trpB Tryptophan synthase beta chain in Escherichia coli

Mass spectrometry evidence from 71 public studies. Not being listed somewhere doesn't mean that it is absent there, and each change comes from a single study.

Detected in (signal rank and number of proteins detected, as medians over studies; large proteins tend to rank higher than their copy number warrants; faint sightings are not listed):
- adhered cells | #150 of 1000 (1 study)
- biofilm | #610 of 2100 (2 studies, 520 to 700)
- cultured cells | #580 of 1700 (59 studies, middle half 300 to 870)
- cultured cells (Escherichia coli with Escherichia phage hildybeyeler) | #880 of 2400 (1 study)
- cultured cells (Escherichia coli with Piromyces finnis) | #820 of 1600 (1 study)
- cultured cells (Escherichia coli with Escherichia virus T7) | #1100 of 2700 (1 study)
- SNU-C5 cells (Homo sapiens with Escherichia coli) | #5500 of 9100 (1 study)

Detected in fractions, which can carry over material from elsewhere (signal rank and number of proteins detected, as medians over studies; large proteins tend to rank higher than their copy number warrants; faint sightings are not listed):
- cultured cells, protein aggregates | #170 of 2400 (1 study)
- culture medium (Escherichia phage lambda with Escherichia coli) | #190 of 1500 (1 study)
- cultured cells, soluble high molecular weight fraction | #250 of 1800 (1 study)
- cultured cells, membrane vesicles | #350 of 1500 (1 study)
- cultured cells, insoluble fraction | #410 of 2100 (1 study)
- cultured cells, membrane vesicles, gradient fraction 10 | #340 of 1100 (1 study)
- cultured cells, membrane vesicles, gradient fraction 8 | #440 of 2000 (1 study)
- cultured cells, soluble fraction | #480 of 2100 (1 study)
- cultured cells, membrane vesicles, gradient fraction 7 | #570 of 2000 (1 study)

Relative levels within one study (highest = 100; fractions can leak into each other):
- fractions of cultured cells: membrane vesicles 100, membrane vesicles, gradient fraction 8 96, membrane vesicles, gradient fraction 7 74, membrane vesicles, gradient fraction 10 70, down to membrane vesicles, gradient fraction 3 38

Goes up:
- Escherichia coli MG1655 cells grown in LB | dnaKJ and lon deletion vs wild type | 2.5x (n=2)
- Escherichia coli K-12 cultures grown in LB | carbon starvation (4 h in M9 salts without carbon) vs exponential growth in LB | 2.6x (n=2)
- Escherichia coli K-12 DH5α cells grown in M9LB medium | early stationary phase vs exponential phase | 2.3x (n=3)
- OOPS interphase (protein-RNA adducts) from UV-cross-linked Escherichia coli K-12 DH5α cells grown in M9LB medium | early stationary phase vs exponential phase | 1.5x (n=3)
- OOPS interphase (protein-RNA adducts) from UV-cross-linked Escherichia coli cells | RNase digestion vs no RNase | 1.6x (n=4)
- Escherichia coli K-12 MG1655 cells grown in Gutnick minimal medium and nitrogen-starved for 24 h | hfq deletion vs wild type | 2x (n=3)
- Escherichia coli K-12 MG1655 cultures in minimal medium | 0.45 mM glyphosate from start (chronic) vs vehicle control | 1.7x (n=3)
- Escherichia coli K-12 MG1655 cultures in minimal medium | 0.95 mM glyphosate from start (chronic) vs vehicle control | 5.4x (n=3)
- Escherichia coli K-12 MG1655 cultures in minimal medium | 0.95 mM glyphosate added at 4 h (acute) vs vehicle control | 2.4x (n=3)
- engineered formatotrophic Escherichia coli K4 strains carrying the mevalonate pathway plasmid | K4M* strain vs K4e parental strain, during mevalonate production | 1.6x (n=4)
- engineered formatotrophic Escherichia coli K4 strains carrying the mevalonate pathway plasmid | evolved K4Me1 vs K4e parental strain, during mevalonate production | 1.8x (n=4)
- Escherichia coli BW25113 cells grown in M9 minimal medium | glucose plus casamino acids vs glucose only, wild type | 3x (n=3)
- Escherichia coli BW25113 cells grown in M9 minimal medium | glucose plus casamino acids vs glucose only, argR deletion | 2.7x (n=3)
- Escherichia coli cells grown in M9 minimal medium | glucose plus casamino acids vs glucose only, strain LY177 | 2.6x (n=3)
- human SNU-C5 colorectal cancer cells | EPEC-1 infection (2 h) vs uninfected | 30x (n=2)
- human SNU-C5 colorectal cancer cells | EPEC-2 infection (2 h) vs uninfected | 19x (n=2)
- human SNU-C5 colorectal cancer cells | EPEC-1 TirAA infection (2 h) vs uninfected | 40x (n=2)

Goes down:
- Escherichia coli K-12 cells growing in LB | 90 min outgrowth vs stationary phase (0 min) | 8.3x (n=2)
- Escherichia coli MG1655 cultures grown to mid-log phase | relA spoT double mutant vs wild type | 4x (n=3)
- Escherichia coli K-12 DH5α cells grown in M9LB medium | exponential phase vs lag phase | 1.7x (n=3)
- Escherichia coli ATCC 25922 grown to early stationary phase in Mueller-Hinton broth | nitroxoline-resistant mutant M1 vs wild type | 3.5x (n=4)
- Escherichia coli ATCC 25922 grown to early stationary phase in Mueller-Hinton broth | nitroxoline-resistant mutant M7 vs wild type | 4.1x (n=4)
- Escherichia coli ATCC 25922 grown to early stationary phase in Mueller-Hinton broth | nitroxoline-resistant mutant M10 vs wild type | 5.2x (n=4)
- Escherichia coli K-12 MG1655 cultures | 5x rnpA49 amplification vs rnpA49 parent, both at 40 C | 2.7x (n=2)
- Escherichia coli ATCC 25922 cells grown in LB to early stationary phase | corramycin (0.125x MIC) vs DMSO | 1.6x (n=4)
- engineered E. coli strain MX203 cultures | 0.05 mM IPTG vs no IPTG, phaB plasmid | 2.3x (n=3)
- engineered E. coli strain MX203 cultures | 0.5 mM IPTG vs no IPTG, phaB plasmid | 4.2x (n=3)

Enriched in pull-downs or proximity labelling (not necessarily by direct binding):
- probe-labelled proteins enriched from live Escherichia coli K12 ΔpdxJ cells | PL4 probe enrichment vs DMSO | 49x (n=3)
- probe-labelled proteins enriched from live Escherichia coli K12 ΔpdxJ cells | PL5 probe enrichment vs DMSO | 3.7x (n=3)
- probe-labelled proteins enriched from live Escherichia coli K12 ΔpdxJ cells | PL6 probe enrichment vs DMSO | 2.3x (n=3)
- probe-labelled proteins enriched from live Escherichia coli K12 ΔpdxJ cells | PL7 probe enrichment vs DMSO | 2x (n=3); this study has 4 more such comparisons